fimB Type 1 fimbriae regulatory protein FimB, Escherichia coli [P0ADH5]

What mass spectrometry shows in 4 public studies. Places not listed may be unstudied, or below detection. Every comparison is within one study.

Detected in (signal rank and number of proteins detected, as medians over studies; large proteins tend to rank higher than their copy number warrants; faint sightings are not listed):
cultured cells (Escherichia coli with Escherichia virus T7)  rank 1600 of 2700 (1 study)

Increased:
uropathogenic Escherichia coli CFT073 cells grown in MOPS glucose minimal medium | aerobic vs anaerobic growth, wild type | 2.4× (n=3)
Escherichia coli K-12 MG1655 cultures | 5x rnpA49 amplification vs rnpA49 parent, both at 40 C | 2.3× (n=2)

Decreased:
OOPS interphase (protein-RNA adducts) from UV-cross-linked Escherichia coli K-12 DH5α cells grown in M9LB medium | exponential phase vs lag phase | 2.1× (n=3)
OOPS interphase (protein-RNA adducts) from UV-cross-linked Escherichia coli K-12 DH5α cells grown in M9LB medium | early stationary phase vs exponential phase | 1.5× (n=3)